# Whole-cell proteome of mouse embryonic stem cells in 2i + LIF versus serum + LIF [1-306 of 612]

Mouse embryonic stem cells were grown in 2i + LIF, a serum-free medium with MEK and GSK3 inhibitors that keeps the cells in a homogeneous naive ground state, or in conventional serum + LIF, which supports a more heterogeneous, partly primed population. The two cultures were SILAC-labelled and their total proteomes compared by mass spectrometry.

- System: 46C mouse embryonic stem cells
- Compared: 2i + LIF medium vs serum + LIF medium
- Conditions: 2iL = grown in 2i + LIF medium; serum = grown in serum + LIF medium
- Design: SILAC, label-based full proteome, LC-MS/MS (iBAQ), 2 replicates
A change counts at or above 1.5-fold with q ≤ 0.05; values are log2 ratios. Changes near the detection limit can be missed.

Of 5493 proteins compared, 361 were higher and 251 lower in “2iL” than in “serum”.

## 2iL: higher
- Parp10 – Protein mono-ADP-ribosyltransferase PARP10 [Q8CIE4] [+5.5, 2/2 agree]
- Gpx1 – Glutathione peroxidase 1 [P11352] [+3.5, 2/2 agree]
- Col1a1 – Collagen alpha-1(I) chain [P11087] [+3.5, 2/2 agree]
- Htra1 – Serine protease HTRA1 [Q9R118] [+3.4, 2/2 agree]
- Dmgdh – Dimethylglycine dehydrogenase, mitochondrial [Q9DBT9] [+3.2, 2/2 agree]
- Mif4gd – MIF4G domain-containing protein [Q3UBZ5] [+2.8, 2/2 agree]
- Calcoco2 – Calcium-binding and coiled-coil domain-containing protein 2 [A2A6M5] [+2.7, 2/2 agree]
- Lpar1 – Lysophosphatidic acid receptor 1 [P61793] [+2.7, 2/2 agree]
- Lcp1 – Plastin-2 [Q61233] [+2.7, 2/2 agree]
- Bhmt – Betaine--homocysteine S-methyltransferase 1 [O35490] [+2.6, 2/2 agree]
- Slc6a8 – Sodium- and chloride-dependent creatine transporter 1 [Q8VBW1] [+2.6, 2/2 agree]
- Fbp2 – Fructose-1,6-bisphosphatase isozyme 2 [P70695] [+2.5, 2/2 agree]
- Fgf4 – Fibroblast growth factor 4 [P11403] [+2.5, 2/2 agree]
- Cbx8 – Chromobox protein homolog 8 [Q9QXV1] [+2.4, 2/2 agree]
- Mvk – Mevalonate kinase [Q9R008] [+2.4, 2/2 agree]
- Mras – Ras-related protein M-Ras [O08989] [+2.4, 2/2 agree]
- Bcl2l14 – Apoptosis facilitator Bcl-2-like protein 14 [Q9CPT0] [+2.3, 2/2 agree]
- Cdk10 – Cyclin-dependent kinase 10 [Q3UMM4] [+2.3, 2/2 agree]
- Pip5k1a – Phosphatidylinositol 4-phosphate 5-kinase type-1 alpha [P70182] [+2.2, 2/2 agree]
- Zscan4c/Zscan4f – Zinc finger and SCAN domain containing protein 4C [Q80VJ6] [+2.2, 2/2 agree]
- S100a13 – Protein S100-A13 [P97352] [+2.1, 2/2 agree]
- Gabarapl2 – Gamma-aminobutyric acid receptor-associated protein-like 2 [P60521] [+2.1, 2/2 agree]
- Eng – Endoglin [Q63961] [+2.0, 2/2 agree]
- Serpinb1a – Leukocyte elastase inhibitor A [Q9D154] [+2.0, 2/2 agree]
- Thap12 – 52 kDa repressor of the inhibitor of the protein kinase [Q9CUX1] [+1.9, 2/2 agree]
- Ctsc – Dipeptidyl peptidase 1 [P97821] [+1.9, 2/2 agree]
- Mtarc2 – Mitochondrial amidoxime reducing component 2 [Q922Q1] [+1.9, 2/2 agree]
- Plpp3 – Phospholipid phosphatase 3 [Q99JY8] [+1.9, 2/2 agree]
- Selenot – Thioredoxin reductase-like selenoprotein T [P62342] [+1.8, 2/2 agree]
- Jakmip1 – Janus kinase and microtubule-interacting protein 1 [Q8BVL9] [+1.8, 2/2 agree]
- Hunk – Hormonally up-regulated neu tumor-associated kinase [O88866] [+1.8, 2/2 agree]
- Atp2b4 – Plasma membrane calcium-transporting ATPase 4 [Q6Q477] [+1.7, 2/2 agree]
- Kit – Mast/stem cell growth factor receptor Kit [P05532] [+1.7, 2/2 agree]
- Alpl – Alkaline phosphatase, tissue-nonspecific isozyme [P09242] [+1.7, 2/2 agree]
- Gjb3 – Gap junction beta-3 protein [P28231] [+1.6, 2/2 agree]
- M1ap – Meiosis 1 arrest protein [Q9Z0E1] [+1.6, 2/2 agree]
- Dnajc16 – DnaJ homolog subfamily C member 16 [Q80TN4] [+1.6, 2/2 agree]
- Rab11fip5 – Rab11 family-interacting protein 5 [Q8R361] [+1.6, 2/2 agree]
- Rnf213 – E3 ubiquitin-protein ligase RNF213 [E9Q555] [+1.6, 2/2 agree]
- Gss – Glutathione synthetase [P51855] [+1.6, 2/2 agree]
- Sccpdh – Saccharopine dehydrogenase-like oxidoreductase [Q8R127] [+1.5, 2/2 agree]
- Tdrp – Testis development-related protein [Q8C5P7] [+1.5, 2/2 agree]
- Aldh1l1 – Cytosolic 10-formyltetrahydrofolate dehydrogenase [Q8R0Y6] [+1.5, 2/2 agree]
- Jam2 – Junctional adhesion molecule B [Q9JI59] [+1.5, 2/2 agree]
- Acsf2 – Medium-chain acyl-CoA ligase ACSF2, mitochondrial [Q8VCW8] [+1.5, 2/2 agree]
- Hspb8 – Heat shock protein beta-8 [Q9JK92] [+1.5, 2/2 agree]
- Kbtbd11 – Kelch repeat and BTB domain-containing protein 11 [Q8BNW9] [+1.5, 2/2 agree]
- Zc3hav1 – Zinc finger CCCH-type antiviral protein 1 [Q3UPF5] [+1.5, 2/2 agree]
- Nt5dc3 – 5'-nucleotidase domain-containing protein 3 [Q3UHB1] [+1.5, 2/2 agree]
- Rcn1 – Reticulocalbin-1 [Q05186] [+1.5, 2/2 agree]
- Selenos – Selenoprotein S [Q9BCZ4] [+1.4, 2/2 agree]
- Sulf2 – Extracellular sulfatase Sulf-2 [Q8CFG0] [+1.4, 2/2 agree]
- Dapk3 – Death-associated protein kinase 3 [O54784] [+1.4, 2/2 agree]
- Slc25a20 – Mitochondrial carnitine/acylcarnitine carrier protein [Q9Z2Z6] [+1.4, 2/2 agree]
- Mme – Neprilysin [Q61391] [+1.4, 2/2 agree]
- Nfatc2ip – NFATC2-interacting protein [O09130] [+1.4, 2/2 agree]
- Prxl2a – Peroxiredoxin-like 2A [Q9CYH2] [+1.4, 2/2 agree]
- Gpx4 – Phospholipid hydroperoxide glutathione peroxidase GPX4 [O70325] [+1.4, 2/2 agree]
- Dpp4 – Dipeptidyl peptidase 4 [P28843] [+1.4, 2/2 agree]
- Auh – Methylglutaconyl-CoA hydratase, mitochondrial [Q9JLZ3] [+1.3, 2/2 agree]
- Ftl1 – Ferritin light chain 1 [P29391] [+1.3, 2/2 agree]
- Naga – Alpha-N-acetylgalactosaminidase [Q9QWR8] [+1.3, 2/2 agree]
- Bdh1 – D-beta-hydroxybutyrate dehydrogenase, mitochondrial [Q80XN0] [+1.3, 2/2 agree]
- Gdf3 – Growth/differentiation factor 3 [Q07104] [+1.3, 2/2 agree]
- Tmem192 – Transmembrane protein 192 [Q9CXT7] [+1.3, 2/2 agree]
- Ubxn2a – UBX domain-containing protein 2A [Q99KJ0] [+1.3, 2/2 agree]
- Fndc3b – Fibronectin type III domain-containing protein 3B [Q6NWW9] [+1.3, 2/2 agree]
- Ak4 – Adenylate kinase 4, mitochondrial [Q9WUR9] [+1.3, 2/2 agree]
- Prrc1 – Protein PRRC1 [Q3UPH1] [+1.3, 2/2 agree]
- Klf2 – Krueppel-like factor 2 [Q60843] [+1.3, 2/2 agree]
- Tp53 – Cellular tumor antigen p53 [P02340] [+1.3, 2/2 agree]
- Ptgfrn – Prostaglandin F2 receptor negative regulator [Q9WV91] [+1.3, 2/2 agree]
- Tfcp2l1 – Transcription factor CP2-like protein 1 [Q3UNW5] [+1.3, 2/2 agree]
- Nup210 – Nuclear pore membrane glycoprotein 210 [Q9QY81] [+1.3, 2/2 agree]
- Renbp – N-acylglucosamine 2-epimerase [P82343] [+1.3, 2/2 agree]
- Mtm1 – Myotubularin [Q9Z2C5] [+1.2, 2/2 agree]
- Epha4 – Ephrin type-A receptor 4 [Q03137] [+1.2, 2/2 agree]
- Ror2 – Tyrosine-protein kinase transmembrane receptor ROR2 [Q9Z138] [+1.2, 2/2 agree]
- Cpt1a – Carnitine O-palmitoyltransferase 1, liver isoform [P97742] [+1.2, 2/2 agree]
- Klhl22 – Kelch-like protein 22 [Q99JN2] [+1.2, 2/2 agree]
- Oas1a – 2'-5'-oligoadenylate synthase 1A [P11928] [+1.2, 2/2 agree]
- Bag3 – BAG family molecular chaperone regulator 3 [Q9JLV1] [+1.2, 2/2 agree]
- Acaa2 – 3-ketoacyl-CoA thiolase, mitochondrial [Q8BWT1] [+1.2, 2/2 agree]
- Cxadr – Coxsackievirus and adenovirus receptor homolog [P97792] [+1.2, 2/2 agree]
- Wdr83 – WD repeat domain-containing protein 83 [Q9DAJ4] [+1.2, 2/2 agree]
- Gng5 – Guanine nucleotide-binding protein G(I)/G(S)/G(O) subunit gamma-5 [Q80SZ7] [+1.2, 2/2 agree]
- Gys1 – Glycogen [starch] synthase, muscle [Q9Z1E4] [+1.2, 2/2 agree]
- Hexa – Beta-hexosaminidase subunit alpha [P29416] [+1.2, 2/2 agree]
- Nat2/Nat3/Nat1 – Arylamine N-acetyltransferase 2 [P50295] [+1.2, 2/2 agree]
- Ocrl – Inositol polyphosphate 5-phosphatase OCRL [Q6NVF0] [+1.2, 2/2 agree]
- Slc25a10 – Mitochondrial dicarboxylate carrier [Q9QZD8] [+1.2, 2/2 agree]
- Ly75 – Lymphocyte antigen 75 [Q60767] [+1.2, 2/2 agree]
- Ckb – Creatine kinase B-type [Q04447] [+1.2, 2/2 agree]
- Lamb2 – Laminin subunit beta-2 [Q61292] [+1.2, 2/2 agree]
- Usp46 – Ubiquitin carboxyl-terminal hydrolase 46 [P62069] [+1.2, 2/2 agree]
- Sh3bp1 – SH3 domain-binding protein 1 [P55194] [+1.1, 2/2 agree]
- Smtnl2 – Smoothelin-like protein 2 [Q8CI12] [+1.1, 2/2 agree]
- Iqgap1 – Ras GTPase-activating-like protein IQGAP1 [Q9JKF1] [+1.1, 2/2 agree]
- Echdc2 – Enoyl-CoA hydratase domain-containing protein 2, mitochondrial [Q3TLP5] [+1.1, 2/2 agree]
- Ptpmt1 – Phosphatidylglycerophosphatase and protein-tyrosine phosphatase 1 [Q66GT5] [+1.1, 2/2 agree]
- Fam25a – Protein FAM25A [Q8CF02] [+1.1, 2/2 agree]
- Fbxl12 – F-box/LRR-repeat protein 12 [Q9EPX5] [+1.1, 2/2 agree]
- Llgl2 – LLGL scribble cell polarity complex component 2 [Q3TJ91] [+1.1, 2/2 agree]
- Hap1 – Huntingtin-associated protein 1 [O35668] [+1.1, 2/2 agree]
- Tnks2 – Poly [ADP-ribose] polymerase tankyrase-2 [Q3UES3] [+1.1, 2/2 agree]
- Tspan14 – Tetraspanin-14 [Q8QZY6] [+1.1, 2/2 agree]
- Hsdl1 – Inactive hydroxysteroid dehydrogenase-like protein 1 [Q8BTX9] [+1.1, 2/2 agree]
- Pls3 – Plastin-3 [Q99K51] [+1.1, 2/2 agree]
- Fabp5 – Fatty acid-binding protein 5 [Q05816] [+1.1, 2/2 agree]
- S100pbp – S100P-binding protein [Q9D5K4] [+1.1, 2/2 agree]
- Macroh2a1 – Core histone macro-H2A.1 [Q9QZQ8] [+1.1, 2/2 agree]
- Pdxk – Pyridoxal kinase [Q8K183] [+1.1, 2/2 agree]
- Man2a1 – Alpha-mannosidase 2 [P27046] [+1.1, 2/2 agree]
- Selenof – Selenoprotein F [Q9ERR7] [+1.1, 2/2 agree]
- Tbx3 – T-box transcription factor TBX3 [P70324] [+1.1, 2/2 agree]
- Igsf3 – Immunoglobulin superfamily member 3 [Q6ZQA6] [+1.1, 2/2 agree]
- Pck2 – Phosphoenolpyruvate carboxykinase [GTP], mitochondrial [Q8BH04] [+1.1, 2/2 agree]
- Obi1 – ORC ubiquitin ligase 1 [Q8K2Y0] [+1.1, 2/2 agree]
- Asns – Asparagine synthetase [glutamine-hydrolyzing] [Q61024] [+1.0, 2/2 agree]
- Sfxn3 – Sideroflexin-3 [Q91V61] [+1.0, 2/2 agree]
- Tdh – L-threonine 3-dehydrogenase, mitochondrial [Q8K3F7] [+1.0, 2/2 agree]
- Znf148 – Zinc finger protein 148 [Q61624] [+1.0, 2/2 agree]
- Mgat5/Ccdc126 – Alpha-1,6-mannosylglycoprotein 6-beta-N-acetylglucosaminyltransferase A [Q8R4G6] [+1.0, 2/2 agree]
- Igf2bp3 – Insulin-like growth factor 2 mRNA-binding protein 3 [Q9CPN8] [+1.0, 2/2 agree]
- Poglut1 – Protein O-glucosyltransferase 1 [Q8BYB9] [+1.0, 2/2 agree]
- Plscr1 – Phospholipid scramblase 1 [Q9JJ00] [+1.0, 2/2 agree]
- Ostf1 – Osteoclast-stimulating factor 1 [Q62422] [+1.0, 2/2 agree]
- Tenm3 – Teneurin-3 [Q9WTS6] [+1.0, 2/2 agree]
- Mfn1 – Mitofusin-1 [Q811U4] [+1.0, 2/2 agree]
- Hip1 – Huntingtin-interacting protein 1 [Q8VD75] [+1.0, 2/2 agree]
- Zdhhc5/Zdhhc8 – Palmitoyltransferase ZDHHC5 [Q8VDZ4] [+1.0, 2/2 agree]
- Cyb5r1 – NADH-cytochrome b5 reductase 1 [Q9DB73] [+1.0, 2/2 agree]
- Bcat1 – Branched-chain-amino-acid aminotransferase, cytosolic [P24288] [+1.0, 2/2 agree]
- Pgm2 – Phosphopentomutase [Q7TSV4] [+1.0, 2/2 agree]
- Arvcf – Splicing regulator ARVCF [P98203] [+1.0, 2/2 agree]
- Kdm2b – Lysine-specific demethylase 2B [Q6P1G2] [+1.0, 2/2 agree]
- Myof – Myoferlin [Q69ZN7] [+1.0, 2/2 agree]
- Itpka – Inositol-trisphosphate 3-kinase A [Q8R071] [+1.0, 2/2 agree]
- Mfge8 – Lactadherin [P21956] [+1.0, 2/2 agree]
- Rhox5 – Homeobox protein Rhox5 [P52651] [+1.0, 2/2 agree]
- Pdia5 – Protein disulfide-isomerase A5 [Q921X9] [+0.9, 2/2 agree]
- Myo1b – Unconventional myosin-Ib [P46735] [+0.9, 2/2 agree]
- Ddah1 – N(G),N(G)-dimethylarginine dimethylaminohydrolase 1 [Q9CWS0] [+0.9, 2/2 agree]
- Smyd2 – N-lysine methyltransferase SMYD2 [Q8R5A0] [+0.9, 2/2 agree]
- Ralb – Ras-related protein Ral-B [Q9JIW9] [+0.9, 2/2 agree]
- Sfmbt2 – Scm-like with four MBT domains protein 2 [Q5DTW2] [+0.9, 2/2 agree]
- Tmem50b – Transmembrane protein 50B [Q9D1X9] [+0.9, 2/2 agree]
- Slc12a7 – Solute carrier family 12 member 7 [Q9WVL3] [+0.9, 2/2 agree]
- Dsg2 – Desmoglein-2 [O55111] [+0.9, 2/2 agree]
- Amt – Aminomethyltransferase, mitochondrial [Q8CFA2] [+0.9, 2/2 agree]
- Dtnb – Dystrobrevin beta [O70585] [+0.9, 2/2 agree]
- Znf516 – Zinc finger protein 516 [Q7TSH3] [+0.9, 2/2 agree]
- Atat1 – Alpha-tubulin N-acetyltransferase 1 [Q8K341] [+0.9, 2/2 agree]

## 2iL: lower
- Arxes2/Arxes1 – Adipocyte-related X-chromosome expressed sequence 2 [C0HK80] [-3.5, 2/2 agree]
- Enpp3 – Ectonucleotide pyrophosphatase/phosphodiesterase family member 3 [Q6DYE8] [-3.0, 2/2 agree]
- Dnmt3l – DNA (cytosine-5)-methyltransferase 3-like [Q9CWR8] [-2.9, 2/2 agree]
- Emb – Embigin [P21995] [-2.6, 2/2 agree]
- Utf1 – Undifferentiated embryonic cell transcription factor 1 [Q6J1H4] [-2.5, 2/2 agree]
- Dnmt3a – DNA (cytosine-5)-methyltransferase 3A [O88508] [-2.5, 2/2 agree]
- Dnmt3b – DNA (cytosine-5)-methyltransferase 3B [O88509] [-2.5, 2/2 agree]
- Ina – Alpha-internexin [P46660] [-2.3, 2/2 agree]
- Nit1 – Deaminated glutathione amidase [Q8VDK1] [-2.3, 2/2 agree]
- Slc27a2 – Long-chain fatty acid transport protein 2 [O35488] [-2.3, 2/2 agree]
- Coro1a – Coronin-1A [O89053] [-2.2, 2/2 agree]
- Eno3 – Beta-enolase [P21550] [-2.1, 2/2 agree]
- Gbp2 – Guanylate-binding protein 2 [Q9Z0E6] [-2.1, 2/2 agree]
- S100a6 – Protein S100-A6 [P14069] [-2.0, 2/2 agree]
- Enox1 – Ecto-NOX disulfide-thiol exchanger 1 [Q8BHR2] [-2.0, 2/2 agree]
- Lrp2 – Low-density lipoprotein receptor-related protein 2 [A2ARV4] [-2.0, 2/2 agree]
- Bst2 – Bone marrow stromal antigen 2 [Q8R2Q8] [-2.0, 2/2 agree]
- Fkbp10 – Peptidyl-prolyl cis-trans isomerase FKBP10 [Q61576] [-2.0, 2/2 agree]
- Crmp1 – Dihydropyrimidinase-related protein 1 [P97427] [-1.8, 2/2 agree]
- Gbp1 – Guanylate-binding protein 1 [Q01514] [-1.8, 2/2 agree]
- Tmsb4x – Thymosin beta-4 [P20065] [-1.8, 2/2 agree]
- Sfn – 14-3-3 protein sigma [O70456] [-1.8, 2/2 agree]
- Rab27a – Ras-related protein Rab-27A [Q9ERI2] [-1.7, 2/2 agree]
- Cemip2 – Cell surface hyaluronidase [Q5FWI3] [-1.7, 2/2 agree]
- Pnp – Purine nucleoside phosphorylase [P23492] [-1.7, 2/2 agree]
- Kif1a – Kinesin-like protein KIF1A [P33173] [-1.7, 2/2 agree]
- Ca2 – Carbonic anhydrase 2 [P00920] [-1.7, 2/2 agree]
- Anpep – Aminopeptidase N [P97449] [-1.7, 2/2 agree]
- Pdk1 – [Pyruvate dehydrogenase (acetyl-transferring)] kinase isozyme 1, mitochondrial [Q8BFP9] [-1.7, 2/2 agree]
- Rigi – Antiviral innate immune response receptor RIG-I [Q6Q899] [-1.6, 2/2 agree]
- Glul – Glutamine synthetase [P15105] [-1.6, 2/2 agree]
- Elavl3 – ELAV-like protein 3 [Q60900] [-1.6, 2/2 agree]
- Khdc3 – KH domain-containing protein 3 [Q9CWU5] [-1.6, 2/2 agree]
- Esrp1 – Epithelial splicing regulatory protein 1 [Q3US41] [-1.6, 2/2 agree]
- N4bp3 – NEDD4-binding protein 3 [Q8C7U1] [-1.5, 2/2 agree]
- Usp26 – Ubiquitin carboxyl-terminal hydrolase 26 [Q99MX1] [-1.5, 2/2 agree]
- Epcam – Epithelial cell adhesion molecule [Q99JW5] [-1.5, 2/2 agree]
- Smarca1 – SWI/SNF-related matrix-associated actin-dependent regulator of chromatin subfamily A member 1 [Q6PGB8] [-1.5, 2/2 agree]
- Anxa3 – Annexin A3 [O35639] [-1.4, 2/2 agree]
- Anxa2 – Annexin A2 [P07356] [-1.4, 2/2 agree]
- Gsn – Gelsolin [P13020] [-1.4, 2/2 agree]
- Plcd1 – 1-phosphatidylinositol 4,5-bisphosphate phosphodiesterase delta-1 [Q8R3B1] [-1.4, 2/2 agree]
- Odc1 – Ornithine decarboxylase [P00860] [-1.4, 2/2 agree]
- Sh3bgrl – Adapter Sh3bgrl [Q9JJU8] [-1.4, 2/2 agree]
- Map1a – Microtubule-associated protein 1A [Q9QYR6] [-1.4, 2/2 agree]
- Klhl7 – Kelch-like protein 7 [Q8BUL5] [-1.4, 2/2 agree]
- Lin28a – Protein lin-28 homolog A [Q8K3Y3] [-1.4, 2/2 agree]
- Pgm1 – Phosphoglucomutase-1 [Q9D0F9] [-1.4, 2/2 agree]
- Lmna – Prelamin-A/C [P48678] [-1.4, 2/2 agree]
- Tcea3 – Transcription elongation factor A protein 3 [P23881] [-1.4, 2/2 agree]
- Fbxo2 – F-box only protein 2 [Q80UW2] [-1.3, 2/2 agree]
- H1-6 – Histone H1t [Q07133] [-1.3, 2/2 agree]
- Gfpt2 – Glutamine--fructose-6-phosphate aminotransferase [isomerizing] 2 [Q9Z2Z9] [-1.3, 2/2 agree]
- Lrrfip1 – Leucine-rich repeat flightless-interacting protein 1 [Q3UZ39] [-1.3, 2/2 agree]
- Ptk2b – Protein-tyrosine kinase 2-beta [Q9QVP9] [-1.3, 2/2 agree]
- Hmces – Abasic site processing protein HMCES [Q8R1M0] [-1.3, 2/2 agree]
- Akr1b8/Akr1b7 – Aldose reductase-related protein 2 [P45377] [-1.2, 2/2 agree]
- Obsl1 – Obscurin-like protein 1 [D3YYU8] [-1.2, 2/2 agree]
- Slc16a3 – Monocarboxylate transporter 4 [P57787] [-1.2, 2/2 agree]
- Smc1b – Structural maintenance of chromosomes protein 1B [Q920F6] [-1.2, 2/2 agree]
- Rarg – Retinoic acid receptor gamma [P18911] [-1.2, 2/2 agree]
- Bcar1 – Breast cancer anti-estrogen resistance protein 1 [Q61140] [-1.2, 2/2 agree]
- Inf2 – Inverted formin-2 [Q0GNC1] [-1.2, 2/2 agree]
- Pitpnc1 – Cytoplasmic phosphatidylinositol transfer protein 1 [Q8K4R4] [-1.2, 2/2 agree]
- Hikeshi – Protein Hikeshi [Q9DD02] [-1.2, 2/2 agree]
- Cgnl1 – Cingulin-like protein 1 [Q6AW69] [-1.2, 2/2 agree]
- Ada – Adenosine deaminase [P03958] [-1.2, 2/2 agree]
- Lpin3 – Phosphatidate phosphatase LPIN3 [Q99PI4] [-1.2, 2/2 agree]
- Tppp3 – Tubulin polymerization-promoting protein family member 3 [Q9CRB6] [-1.2, 2/2 agree]
- Dbn1 – Drebrin [Q9QXS6] [-1.1, 2/2 agree]
- Isyna1 – Inositol-3-phosphate synthase 1 [Q9JHU9] [-1.1, 2/2 agree]
- Uhrf2 – E3 ubiquitin-protein ligase UHRF2 [Q7TMI3] [-1.1, 2/2 agree]
- Fam169a – Soluble lamin-associated protein of 75 kDa [Q5XG69] [-1.1, 2/2 agree]
- Ndrg2 – Protein NDRG2 [Q9QYG0] [-1.1, 2/2 agree]
- Eppk1 – Epiplakin [Q8R0W0] [-1.1, 2/2 agree]
- Cgn – Cingulin [P59242] [-1.1, 2/2 agree]
- Noct – Nocturnin [O35710] [-1.1, 2/2 agree]
- Rap1gap2 – Rap1 GTPase-activating protein 2 [Q5SVL6] [-1.1, 2/2 agree]
- Ireb2 – Iron-responsive element-binding protein 2 [Q811J3] [-1.1, 2/2 agree]
- Krt19 – Keratin, type I cytoskeletal 19 [P19001] [-1.1, 2/2 agree]
- Nagk – N-acetyl-D-glucosamine kinase [Q9QZ08] [-1.1, 2/2 agree]
- Usp28 – Ubiquitin carboxyl-terminal hydrolase 28 [Q5I043] [-1.1, 2/2 agree]
- Rlim – E3 ubiquitin-protein ligase RLIM [Q9WTV7] [-1.1, 2/2 agree]
- Fam241b – Protein FAM241B [Q9D882] [-1.1, 2/2 agree]
- Ppfibp2 – Liprin-beta-2 [O35711] [-1.0, 2/2 agree]
- Ddx4 – ATP-dependent RNA helicase DDX4 [Q61496] [-1.0, 2/2 agree]
- Rilpl1 – RILP-like protein 1 [Q9JJC6] [-1.0, 2/2 agree]
- Eef1akmt1 – EEF1A lysine methyltransferase 1 [Q9CY45] [-1.0, 2/2 agree]
- Eras – GTPase ERas [Q7TN89] [-1.0, 2/2 agree]
- Snap47 – Synaptosomal-associated protein 47 [Q8R570] [-1.0, 2/2 agree]
- Anxa6 – Annexin A6 [P14824] [-1.0, 2/2 agree]
- Pxdn – Peroxidasin homolog [Q3UQ28] [-1.0, 2/2 agree]
- Dgka – Diacylglycerol kinase alpha [O88673] [-1.0, 2/2 agree]
- Capn2 – Calpain-2 catalytic subunit [O08529] [-1.0, 2/2 agree]
- Castor1/Castor2 – Cytosolic arginine sensor for mTORC1 subunit 1 [Q9CWQ8] [-1.0, 2/2 agree]
- Pomp – Proteasome maturation protein [Q9CQT5] [-1.0, 2/2 agree]
- Stat5a/Stat5b – Signal transducer and activator of transcription 5A [P42230] [-1.0, 2/2 agree]
- Znf532 – Zinc finger protein 532 [Q6NXK2] [-1.0, 2/2 agree]
- Naprt – Nicotinate phosphoribosyltransferase [Q8CC86] [-1.0, 2/2 agree]
- Anxa5 – Annexin A5 [P48036] [-0.9, 2/2 agree]
- Krt18 – Keratin, type I cytoskeletal 18 [P05784] [-0.9, 2/2 agree]
- Uxt – Protein UXT [Q9WTZ0] [-0.9, 2/2 agree]
- Dpysl3 – Dihydropyrimidinase-related protein 3 [Q62188] [-0.9, 2/2 agree]
- Krt8 – Keratin, type II cytoskeletal 8 [P11679] [-0.9, 2/2 agree]
- Stmn1 – Stathmin [P54227] [-0.9, 2/2 agree]
- Cltb – Clathrin light chain B [Q6IRU5] [-0.9, 2/2 agree]
- Lefty1/Lefty2 – Left-right determination factor 1 [Q64280] [-0.9, 2/2 agree]
- Enc1 – Ectoderm-neural cortex protein 1 [O35709] [-0.9, 2/2 agree]
- Phf6 – PHD finger protein 6 [Q9D4J7] [-0.9, 2/2 agree]
- Ptpn13 – Tyrosine-protein phosphatase non-receptor type 13 [Q64512] [-0.9, 2/2 agree]
- Hsd17b11 – Estradiol 17-beta-dehydrogenase 11 [Q9EQ06] [-0.9, 2/2 agree]
- Specc1 – Cytospin-B [Q5SXY1] [-0.9, 2/2 agree]
- Ldha – L-lactate dehydrogenase A chain [P06151] [-0.9, 2/2 agree]
- Fah – Fumarylacetoacetase [P35505] [-0.9, 2/2 agree]
- Npl – N-acetylneuraminate lyase [Q9DCJ9] [-0.9, 2/2 agree]
- Adk – Adenosine kinase [P55264] [-0.9, 2/2 agree]
- Surf2 – Surfeit locus protein 2 [P09926] [-0.9, 2/2 agree]
- Znrd2 – Protein ZNRD2 [P56873] [-0.9, 2/2 agree]
- Stk10 – Serine/threonine-protein kinase 10 [O55098] [-0.9, 2/2 agree]
- Trim2 – Tripartite motif-containing protein 2 [Q9ESN6] [-0.9, 2/2 agree]
- Nbeal2 – Neurobeachin-like protein 2 [Q6ZQA0] [-0.9, 2/2 agree]
- Dlc1 – Rho GTPase-activating protein 7 [Q9R0Z9] [-0.9, 2/2 agree]
- Gng2 – Guanine nucleotide-binding protein G(I)/G(S)/G(O) subunit gamma-2 [P63213] [-0.9, 2/2 agree]
- Aldoc – Fructose-bisphosphate aldolase C [P05063] [-0.9, 2/2 agree]
- Arl6 – ADP-ribosylation factor-like protein 6 [O88848] [-0.9, 2/2 agree]
- Plod1 – Procollagen-lysine,2-oxoglutarate 5-dioxygenase 1 [Q9R0E2] [-0.9, 2/2 agree]
- Hmox1 – Heme oxygenase 1 [P14901] [-0.9, 2/2 agree]
- Uchl1 – Ubiquitin carboxyl-terminal hydrolase isozyme L1 [Q9R0P9] [-0.9, 2/2 agree]
- Dip2b – Disco-interacting protein 2 homolog B [Q3UH60] [-0.8, 2/2 agree]
- Mcam – Cell surface glycoprotein MUC18 [Q8R2Y2] [-0.8, 2/2 agree]
- Acsl5 – Long-chain-fatty-acid--CoA ligase 5 [Q8JZR0] [-0.8, 2/2 agree]
- Ube2g1 – Ubiquitin-conjugating enzyme E2 G1 [P62254] [-0.8, 2/2 agree]
- Pi4k2b – Phosphatidylinositol 4-kinase type 2-beta [Q8CBQ5] [-0.8, 2/2 agree]
- Abcg2 – Broad substrate specificity ATP-binding cassette transporter ABCG2 [Q7TMS5] [-0.8, 2/2 agree]
- Fzd7/Fzd2 – Frizzled-7 [Q61090] [-0.8, 2/2 agree]
- Arhgap27 – Rho GTPase-activating protein 27 [A2AB59] [-0.8, 2/2 agree]
- Selenbp2/Selenbp1 – Selenium-binding protein 2 [Q63836] [-0.8, 2/2 agree]
- Stmn2 – Stathmin-2 [P55821] [-0.8, 2/2 agree]
- Flnc – Filamin-C [Q8VHX6] [-0.8, 2/2 agree]
- Gsk3a – Glycogen synthase kinase-3 alpha [Q2NL51] [-0.8, 2/2 agree]
- Gclm – Glutamate--cysteine ligase regulatory subunit [O09172] [-0.8, 2/2 agree]
- Ift27 – Intraflagellar transport protein 27 homolog [Q9D0P8] [-0.8, 2/2 agree]
- Arhgef1 – Rho guanine nucleotide exchange factor 1 [Q61210] [-0.8, 2/2 agree]
- Aprt – Adenine phosphoribosyltransferase [P08030] [-0.8, 2/2 agree]
- Dpp9 – Dipeptidyl peptidase 9 [Q8BVG4] [-0.8, 2/2 agree]
- Thnsl1 – Threonine synthase-like 1 [Q8BH55] [-0.8, 2/2 agree]
- Acot1 – Acyl-coenzyme A thioesterase 1 [O55137] [-0.8, 2/2 agree]
- Nek4 – Serine/threonine-protein kinase Nek4 [Q9Z1J2] [-0.8, 2/2 agree]
- Dpf1 – Zinc finger protein neuro-d4 [Q9QX66] [-0.8, 2/2 agree]
- Map1b – Microtubule-associated protein 1B [P14873] [-0.8, 2/2 agree]
- Septin1 – Septin-1 [P42209] [-0.8, 2/2 agree]
- Myo5a – Unconventional myosin-Va [Q99104] [-0.8, 2/2 agree]
- Gmfg – Glia maturation factor gamma [Q9ERL7] [-0.8, 2/2 agree]

The de novo DNA methyltransferases Dnmt3a, Dnmt3b and Dnmt3l and the primed-state factor Utf1 are lower in 2i + LIF, consistent with the global hypomethylation of ground-state cells. Neuronal proteins such as alpha-internexin, Crmp1 and Kif1a are higher in serum, likely reflecting spontaneous differentiation in part of that culture. The media differ in many components besides the two inhibitors, so not every difference can be attributed to MEK or GSK3 inhibition.